# Trypanosoma cruzi Putative farnesyl pyrophosphate synthase (C4B63_49g65)

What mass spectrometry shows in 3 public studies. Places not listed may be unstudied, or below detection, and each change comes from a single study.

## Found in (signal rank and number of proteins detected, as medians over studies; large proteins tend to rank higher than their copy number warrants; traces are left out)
  cultured cells; no. 300 of 3200 (1 study)
  cultured cells (Trypanosoma cruzi with Rattus norvegicus); no. 620 of 3100 (1 study)
  trypomastigotes; no. 880 of 2300 (1 study)

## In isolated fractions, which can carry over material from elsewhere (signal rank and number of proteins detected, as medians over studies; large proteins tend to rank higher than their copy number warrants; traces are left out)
  cultured cells, soluble fraction; no. 210 of 2000 (1 study)

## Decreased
  metacyclic trypomastigotes vs epimastigotes — Trypanosoma cruzi Sylvio X10 metacyclic trypomastigotes purified from culture vs Trypanosoma cruzi Sylvio X10 epimastigotes from axenic culture — 1.5-fold (n=4)
  amastigotes vs epimastigotes — Trypanosoma cruzi Sylvio X10 amastigotes purified from infected H9-C2 cardiomyocyte cultures vs Trypanosoma cruzi Sylvio X10 epimastigotes from axenic culture — 1.9-fold (n=4)
  cell-derived trypomastigotes vs epimastigotes — Trypanosoma cruzi Sylvio X10 cell culture-derived trypomastigotes from infected H9-C2 cardiomyocyte cultures vs Trypanosoma cruzi Sylvio X10 epimastigotes from axenic culture — 1.5-fold (n=4)